# EF1A_2 – Elongation factor 1-alpha in Zea mays

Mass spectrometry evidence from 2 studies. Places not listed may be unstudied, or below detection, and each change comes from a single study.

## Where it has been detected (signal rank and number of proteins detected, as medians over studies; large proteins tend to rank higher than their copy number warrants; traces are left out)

• embryo  #38 of 1700 (1 study)
• callus  #72 of 1400 (1 study)
• root  #850 of 5200 (1 study)